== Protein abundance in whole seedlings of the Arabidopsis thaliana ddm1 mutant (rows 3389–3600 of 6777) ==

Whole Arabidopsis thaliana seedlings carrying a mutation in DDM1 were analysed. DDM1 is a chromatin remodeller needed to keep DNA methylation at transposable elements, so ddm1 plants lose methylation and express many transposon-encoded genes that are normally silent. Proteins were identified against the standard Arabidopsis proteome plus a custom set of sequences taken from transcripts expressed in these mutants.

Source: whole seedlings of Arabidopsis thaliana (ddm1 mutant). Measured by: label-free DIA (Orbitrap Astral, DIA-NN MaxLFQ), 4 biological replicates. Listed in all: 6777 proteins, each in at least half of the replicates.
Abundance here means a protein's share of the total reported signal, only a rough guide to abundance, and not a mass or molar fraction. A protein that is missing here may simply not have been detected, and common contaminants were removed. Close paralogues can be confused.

PDLP3 (Plasmodesmata-located protein 3) [O22784]: 15 ppm
ATRPAC42 (DNA-directed RNA polymerase family protein) [Q9C6C2]: 15 ppm
ASNAP2 (Alpha-soluble NSF attachment protein 2) [Q9SPE6]: 15 ppm
CRP1 (Pentatricopeptide repeat-containing protein At5g42310, chloroplastic) [Q8L844]: 15 ppm
PPX1 (Serine/threonine-protein phosphatase PP-X isozyme 1) [P48529]: 15 ppm
At5g49555 (Pyridine nucleotide-disulfide oxidoreductase domain-containing protein 2) [F4K658]: 15 ppm
CYP22 (Peptidyl-prolyl cis-trans isomerase CYP22) [Q9ZVJ4]: 15 ppm
At1g74640 (Alpha/beta-Hydrolases superfamily protein) [Q8L475]: 15 ppm
LCAT1 (Lecithin-cholesterol acyltransferase-like 1) [Q9FZI8]: 15 ppm
TUBG1/TUBG2 (Tubulin gamma-1 chain) [P38557]: 15 ppm
BSK2 (Serine/threonine-protein kinase BSK2) [Q9LS26]: 15 ppm
BPG2 (GTP-binding protein BRASSINAZOLE INSENSITIVE PALE GREEN 2, chloroplastic) [Q8W4I6]: 15 ppm
CML20 (Probable calcium-binding protein CML20) [O82659]: 15 ppm
At1g26550 (Peptidyl-prolyl cis-trans isomerase) [Q9FE18]: 15 ppm
At3g47000 (Glycosyl hydrolase family protein) [A0A1I9LR69]: 15 ppm
MLP4 (Major latex protein, putative) [Q93WB5]: 14 ppm, found in 3 of 4
PME34 (Probable pectinesterase/pectinesterase inhibitor 34) [Q9M3B0]: 14 ppm
ALAAT2 (Alanine aminotransferase 2, mitochondrial) [Q9LDV4]: 14 ppm
IMP4 (Putative U3 small nucleolar ribonucleoprotein) [Q9S826]: 14 ppm, found in 3 of 4
EML3 (Protein EMSY-LIKE 3) [F4K2F0]: 14 ppm, found in 3 of 4
At1g07080 (At1g07080/F10K1_15) [Q93VQ6]: 14 ppm, found in 3 of 4
At5g12110 (Elongation factor 1-beta 1) [Q84WM9]: 14 ppm
2ODDC23.1 (Homoarginine-6-hydroxylase 2-ODD-C23.1) [Q84MB6]: 14 ppm
MQJ16.2 (ZPR1 zinc-finger domain protein) [F4K9W6]: 14 ppm
At3g07030 (Alba DNA/RNA-binding protein) [A0A1I9LSC0]: 14 ppm
At5g22620 (Probable 2-carboxy-D-arabinitol-1-phosphatase) [Q9FNJ9]: 14 ppm
At3g55140 (Pectate lyase) [B3LF89]: 14 ppm
UXS5 (UDP-glucuronic acid decarboxylase 5) [Q9SN95]: 14 ppm
At2g38610 (KH domain-containing protein At2g38610) [Q9ZVI3]: 14 ppm
BIG5 (Brefeldin A-inhibited guanine nucleotide-exchange protein 5) [F4IXW2]: 14 ppm
TFCB (Tubulin-folding cofactor B) [Q67Z52]: 14 ppm
At2g26210 (Ankyrin repeat family protein) [Q8VZ34]: 14 ppm
HSP70-16 (Heat shock 70 kDa protein 16) [Q9SAB1]: 14 ppm
THY-1 (Bifunctional dihydrofolate reductase-thymidylate synthase 1) [Q05762]: 14 ppm
NFXL1 (NF-X1-type zinc finger protein NFXL1) [Q9SY59]: 14 ppm
At5g64816 (Uncharacterized protein At5g64816) [Q8L8Q8]: 14 ppm, found in 3 of 4
LIR1 (Light-regulated protein 1, chloroplastic) [Q96500]: 14 ppm
IMDH1 (3-isopropylmalate dehydrogenase 1, chloroplastic) [Q9FMT1]: 14 ppm
At4g35850 (Pentatricopeptide repeat-containing protein At4g35850, mitochondrial) [Q8VYR5]: 14 ppm, found in 3 of 4
NUDT16 (Nudix hydrolase 16, mitochondrial) [Q9LHK1]: 14 ppm
At3g51890 (Clathrin light chain 3) [F4J5M9]: 14 ppm
MQM1.5 (At5g23680) [Q9LSZ8]: 14 ppm
At1g03900 (Uncharacterized protein At1g03900) [Q681Q7]: 14 ppm
UGD4 (UDP-glucose 6-dehydrogenase 4) [Q9FM01]: 14 ppm
At1g20880 (RNA-binding (RRM/RBD/RNP motifs) family protein) [F4HUQ5]: 14 ppm
At4g12600 (AT4g12600/T1P17_190) [Q9SU26]: 14 ppm, found in 3 of 4
PARP3 (Protein ADP-ribosyltransferase PARP3) [Q9FK91]: 14 ppm
ASIL1 (Trihelix transcription factor ASIL1) [Q9SYG2]: 14 ppm
ERDJ2B (DnaJ protein ERDJ2B) [F4JIN3]: 14 ppm
At1g66940 (non-specific serine/threonine protein kinase) [A0A1P8AVN7]: 14 ppm
ADNT1 (Mitochondrial adenine nucleotide transporter ADNT1) [O04619]: 14 ppm
At4g11790 (AT4g11790/T5C23_220) [Q93ZH3]: 14 ppm
SS3 (Starch synthase 3, chloroplastic/amyloplastic) [F4IAG2]: 14 ppm
C50 (Chaperone protein dnaJ 50) [Q8GUN6]: 14 ppm
RPL9D (Large ribosomal subunit protein uL6x) [Q9SZX9]: 14 ppm
At4g21105 (At4g21108/At4g21108) [Q944S8]: 14 ppm, found in 2 of 4
SEC8 (Exocyst complex component SEC8) [Q93YU5]: 14 ppm
SNX2B (Sorting nexin 2B) [B9DFS6]: 14 ppm
P5CSA (Delta-1-pyrroline-5-carboxylate synthase A) [P54887]: 14 ppm
NSP3 (Thiohydroximate-O-sulfate sulfur/sulfate-lyase (nitrile-forming) NSP3) [O04318]: 14 ppm, found in 3 of 4
At1g42480 (TLR4 regulator/MIR-interacting MSAP protein) [F4I9G7]: 14 ppm
TSA1 (TSK-associating protein 1) [F4ICX9]: 14 ppm
At1g48570 (T1N15.19) [Q9LP67]: 14 ppm
HINT (HISTIDINE TRIAD NUCLEOTIDE-BINDING 2) [Q8GYJ9]: 14 ppm
At4g13720 (Inosine triphosphate pyrophosphatase) [Q8L968]: 14 ppm
PER1/PER2 (Peroxidase 1) [P0DI10]: 14 ppm
RPL21M (Large ribosomal subunit protein bL21m) [Q8L9A0]: 14 ppm
At4g25660 (At4g25660) [Q9SZZ4]: 14 ppm
At4g37550 (Acetamidase/Formamidase family protein) [A0A178UXH8]: 14 ppm
At4g12590 (ER membrane protein complex subunit 3) [Q9SU27]: 14 ppm
DEGP9 (Protease Do-like 9) [Q9FL12]: 14 ppm
At2g41040 (Uncharacterized methyltransferase At2g41040, chloroplastic) [Q0WPT7]: 14 ppm
ISTL1 (Regulator of Vps4 activity in the MVB pathway protein) [F4HUX0]: 14 ppm
SRF6 (Protein STRUBBELIG-RECEPTOR FAMILY 6) [Q9C8M9]: 14 ppm
At2g24330 (Uncharacterized protein At2g24330) [Q9ZQ34]: 14 ppm
PDCB4 (PLASMODESMATA CALLOSE-BINDING PROTEIN 4) [Q93V72]: 14 ppm
QPT (Nicotinate-nucleotide pyrophosphorylase [carboxylating], chloroplastic) [Q9ZU32]: 14 ppm
APK1 (Adenylyl-sulfate kinase 1, chloroplastic) [Q43295]: 14 ppm
PDX12 (Pyridoxal 5'-phosphate synthase-like subunit PDX1.2) [Q9ZNR6]: 14 ppm
At1g61730 (Probable transcription factor At1g61730) [Q9SYA9]: 14 ppm
At5g05210 (AT5g05210/K2A11_8) [Q9FLD3]: 14 ppm, found in 3 of 4
MKK5 (Mitogen-activated protein kinase kinase 5) [Q8RXG3]: 14 ppm
At3g52240 (Transcriptional regulator ATRX) [Q8GYC9]: 14 ppm
ARF3 (ADP-ribosylation factor 3) [P40940]: 14 ppm
CKL1 (Casein kinase 1-like protein 1) [P42158]: 14 ppm
DHAPRD (Glycerol-3-phosphate dehydrogenase [NAD(+)] 1, chloroplastic) [Q9SCX9]: 14 ppm
PPD2 (PsbP domain-containing protein 2, chloroplastic) [Q8VY52]: 14 ppm
YCF37 (At2g23670/F26B6.32) [O64835]: 14 ppm
At1g29530 (At1g29530) [Q6NL08]: 14 ppm
LPA1 (Protein LOW PSII ACCUMULATION 1, chloroplastic) [Q9SRY4]: 14 ppm
MTE17.25 (At5g55530) [Q5HZ03]: 14 ppm
GFA2 (Chaperone protein dnaJ GFA2, mitochondrial) [Q8GWW8]: 14 ppm
At4g30140 (GDSL esterase/lipase At4g30140) [Q9SZW7]: 14 ppm
At5g20655 (Vacuolar membrane protease) [Q0WVZ7]: 14 ppm
ATO (Splicing factor SF3a60 homolog) [Q9FG01]: 14 ppm
UPF2 (Regulator of nonsense transcripts UPF2) [F4IUX6]: 14 ppm
ALIS3 (ALA-interacting subunit 3) [Q9SLK2]: 14 ppm
MAP1A (Methionine aminopeptidase 1A) [Q9SLN5]: 14 ppm
ATE1 (ATPase E1) [Q0WRA3]: 14 ppm
MSI3 (WD-40 repeat-containing protein MSI3) [O22469]: 14 ppm
CRWN3 (Protein CROWDED NUCLEI 3) [Q9CA42]: 14 ppm
ADS3 (Palmitoyl-monogalactosyldiacylglycerol delta-7 desaturase, chloroplastic) [Q949X0]: 14 ppm
At2g16940 (Splicing factor, CC1-like protein) [F4ILE1]: 14 ppm
PRR2 (Pinoresinol reductase 2) [Q9SVP6]: 14 ppm
At4g38890 (tRNA-dihydrouridine(47) synthase [NAD(P)(+)]-like) [Q9T0J6]: 14 ppm
CLH1 (Chlorophyllase-1) [O22527]: 14 ppm
UGT73C5 (UDP-glycosyltransferase 73C5) [Q9ZQ94]: 14 ppm
SWAP70 (At2g30880/F7F1.9) [Q8VYJ6]: 14 ppm
At3g05625 (At3g05625) [Q8GUK5]: 14 ppm
At3g62310 (Probable pre-mRNA-splicing factor ATP-dependent RNA helicase DEAH2) [Q9LZQ9]: 14 ppm
SLP2 (Shewanella-like protein phosphatase 2) [Q944L7]: 14 ppm
At2g26730 (Probable inactive receptor kinase At2g26730) [O48788]: 13 ppm
At1g12460 (Probable LRR receptor-like serine/threonine-protein kinase At1g12460) [C0LGE4]: 13 ppm
CYP21-4 (Peptidyl-prolyl cis-trans isomerase CYP21-4) [Q9C835]: 13 ppm
ABCF3 (ABC transporter F family member 3) [Q8H0V6]: 13 ppm
CLASP (CLIP-associated protein) [Q8RWY6]: 13 ppm
At5g11340 (Acyl-CoA N-acyltransferases (NAT) superfamily protein) [Q9LFM3]: 13 ppm
RBP47B' (Polyadenylate-binding protein RBP47B') [Q8VXZ9]: 13 ppm
BETAA-AD (Beta-adaptin-like protein A) [Q9LDK9]: 13 ppm
At2g42230 (TBCC domain-containing protein 1) [Q66GP5]: 13 ppm
At2g44230 (At2g44230/F4I1.4) [O64858]: 13 ppm
At3g45050 (AT3G45050 protein) [B9DG54]: 13 ppm
SYP121 (Syntaxin-121) [Q9ZSD4]: 13 ppm
ROG2 (Trafficking protein particle complex subunit-like protein) [F4JXM9]: 13 ppm
ATNITR2 (At5g62720) [Q8GZ51]: 13 ppm
At1g56700 (At1g56700) [Q9FXC0]: 13 ppm
At4g24100 (Protein kinase superfamily protein) [A0A1P8B4A5]: 13 ppm
PRL1 (Protein pleiotropic regulatory locus 1) [Q42384]: 13 ppm
At5g19050 (Alpha/beta-Hydrolases superfamily protein) [Q94IU8]: 13 ppm
CDKA-1 (Cyclin-dependent kinase A-1) [P24100]: 13 ppm
LAP3 (Leucine aminopeptidase 3, chloroplastic) [Q8RX72]: 13 ppm
ARP2 (Large ribosomal subunit protein uL3y) [P22738]: 13 ppm
CDKF-1 (Cyclin-dependent kinase F-1) [O80345]: 13 ppm
MBG8.14 (Inositol-1,4,5-trisphosphate 5-phosphatase) [Q9FFU3]: 13 ppm
RANGAP2 (RAN GTPase-activating protein 2) [Q9M651]: 13 ppm
GSTU16 (Glutathione S-transferase U16) [Q9XIF8]: 13 ppm
At1g35780 (At1g35780/F14D7_9) [Q9LP18]: 13 ppm
At1g66130 (NAD(P)-binding Rossmann-fold superfamily protein) [Q9C8D3]: 13 ppm
F18O21_250 (Potassium transporter) [Q9LYL4]: 13 ppm
At5g59870 (Probable histone H2A.7) [Q9FJE8]: 13 ppm, found in 3 of 4
TTG1 (Protein TRANSPARENT TESTA GLABRA 1) [Q9XGN1]: 13 ppm
FBN5 (Fibrillin-5, chloroplastic) [Q5M755]: 13 ppm
VPS26B (Vacuolar protein sorting-associated protein 26B) [Q9T091]: 13 ppm
At3g49140 (Uncharacterized protein At3g49140) [Q0WMN5]: 13 ppm
DECOY (Large ribosomal subunit protein mL46) [Q8L7U3]: 13 ppm, found in 3 of 4
GT-2 (Trihelix transcription factor GT-2) [Q39117]: 13 ppm
At1g24050 (At1g24050/T23E23_11) [Q8L466]: 13 ppm
MBP2C (Protein MICROTUBULE BINDING PROTEIN 2C) [Q9LEZ4]: 13 ppm
At2g29290 (Tropinone reductase homolog At2g29290) [Q9ZW13]: 13 ppm
At3g01160 (Pre-rRNA-processing ESF1-like protein) [Q9MAC6]: 13 ppm
At5g49215 (Pectin lyase-like superfamily protein) [Q8RX04]: 13 ppm
CDC48E (Cell division control protein 48 homolog E) [Q9LZF6]: 13 ppm
LOG2 (Probable E3 ubiquitin-protein ligase LOG2) [Q9S752]: 13 ppm, found in 3 of 4
At5g15810 (tRNA (guanine(26)-N(2))-dimethyltransferase 1) [Q9LFU5]: 13 ppm
IPMS2 (2-isopropylmalate synthase 2, chloroplastic) [Q9C550]: 13 ppm
At5g38940 (Germin-like protein subfamily 1 member 11) [Q9FMA8]: 13 ppm
SECE1 (Preprotein translocase subunit SECE1) [O23342]: 13 ppm
LPA2 (Protein LPA2) [F4KDA6]: 13 ppm
EXO84C (Exocyst complex component EXO84C) [Q9SY60]: 13 ppm
5FCL (5-formyltetrahydrofolate cyclo-ligase, mitochondrial) [Q8L539]: 13 ppm
FSD3 (Superoxide dismutase [Fe] 3, chloroplastic) [Q9FMX0]: 13 ppm
At5g38930 (Germin-like protein subfamily 1 member 10) [Q9FMA9]: 13 ppm
PAT1 (Protein PAT1 homolog) [Q0WPK4]: 13 ppm
At1g56000 (AT1G56000 protein) [Q8VYV2]: 13 ppm
TIP2-2 (Probable aquaporin TIP2-2) [Q41975]: 13 ppm
SBP3 (Selenium-binding protein 3) [Q9LK38]: 13 ppm
At1g30730 (Berberine bridge enzyme-like 11) [Q9SA88]: 13 ppm
NUDT14 (Nudix hydrolase 14, chloroplastic) [Q9SZ63]: 13 ppm
MSBP1 (Membrane steroid-binding protein 1) [Q9XFM6]: 13 ppm
ACA4 (Calcium-transporting ATPase 4, plasma membrane-type) [O22218]: 13 ppm
At5g42765 (Plasma membrane fusion protein) [F4K329]: 13 ppm
EXO84B (Exocyst complex component EXO84B) [Q9LTB0]: 13 ppm
At5g03820 (GDSL esterase/lipase At5g03820) [Q9LZC5]: 13 ppm
NQR (ARP protein) [Q9FX95]: 13 ppm
At1g20970 (Calponin-like domain protein) [F4HWC3]: 13 ppm
AIG2C (Protein AIG2 C) [Q9MBH1]: 13 ppm, found in 3 of 4
At1g73180 (Eukaryotic translation initiation factor 2A) [Q9CAT3]: 13 ppm
At3g07300 (Translation initiation factor eIF2B subunit beta) [B3H7H1]: 13 ppm
RUB2/RUB1 (Ubiquitin-NEDD8-like protein RUB2) [Q8RUC6]: 13 ppm
At1g47380 (Probable protein phosphatase 2C 12) [Q9FX08]: 13 ppm
LRR-RLK (Probable leucine-rich repeat receptor-like serine/threonine-protein kinase At3g14840) [C0LGN2]: 13 ppm
ORRM6 (Organelle RRM domain-containing protein 6, chloroplastic) [Q9FX45]: 13 ppm
MSI1 (Histone-binding protein MSI1) [O22467]: 13 ppm
At4g26870 (Aspartate--tRNA ligase 1, cytoplasmic) [Q8H104]: 13 ppm
MBG8.21 (AT5g54940/MBG8_21) [Q9FFT6]: 13 ppm
SDP6 (Glycerol-3-phosphate dehydrogenase SDP6, mitochondrial) [Q9SS48]: 13 ppm
TRM82 (tRNA (guanine-N(7)-)-methyltransferase non-catalytic subunit) [Q93WD7]: 13 ppm
PUX8 (Plant UBX domain-containing protein 8) [F4JPR7]: 13 ppm
NEET (CDGSH iron-sulfur domain-containing protein NEET) [Q9FLI7]: 13 ppm
FTSHI5 (Probable inactive ATP-dependent zinc metalloprotease FTSHI 5, chloroplastic) [F4J3N2]: 13 ppm
DL4860W (Polyketide cyclase / dehydrase and lipid transport protein) [F4JP95]: 13 ppm
COR15B (Protein COLD-REGULATED 15B, chloroplastic) [Q9SIN5]: 13 ppm, found in 3 of 4
PAD2 (Proteasome subunit alpha type-7-B) [O24616]: 13 ppm
At5g03430 [Q9LZE4]: 13 ppm
AHA11 (ATPase 11, plasma membrane-type) [Q9LV11]: 13 ppm
At4g39860 (Hematological/neurological-like protein) [Q9SMR7]: 13 ppm
PAP29 (Probable inactive purple acid phosphatase 29) [Q9FMK9]: 13 ppm
At4g21620 (AT4g21620/F17L22_80) [Q9SVT5]: 13 ppm, found in 3 of 4
GLX2-4 (Probable hydroxyacylglutathione hydrolase 2, chloroplastic) [Q8LDW8]: 13 ppm
F28J7.7 (Large ribosomal subunit protein mL54) [Q9S799]: 12 ppm, found in 3 of 4
NSN1 (Guanine nucleotide-binding protein-like NSN1) [Q9M8Z5]: 12 ppm
CCD4 (Probable carotenoid cleavage dioxygenase 4, chloroplastic) [O49675]: 12 ppm
At2g42975 (Myosin-G heavy chain-like protein) [Q8RXT7]: 12 ppm
CURT1D (Protein CURVATURE THYLAKOID 1D, chloroplastic) [Q8LDD3]: 12 ppm
GB1 (Guanine nucleotide-binding protein subunit beta) [P49177]: 12 ppm
COG0212 (5-formyltetrahydrofolate cyclo-ligase-like protein COG0212) [Q9SRE0]: 12 ppm
KELP (RNA polymerase II transcriptional coactivator KELP) [O65155]: 12 ppm, found in 3 of 4
VRN1 (B3 domain-containing transcription factor VRN1) [Q8L3W1]: 12 ppm
HIPL2 (HIPL2 protein) [Q94F08]: 12 ppm
At1g30070 (Calcyclin-binding protein) [F4I4Q9]: 12 ppm
At4g29360 (Glucan endo-1,3-beta-glucosidase 12) [Q8VYE5]: 12 ppm
At1g06900 (Nardilysin-like) [F4HNU6]: 12 ppm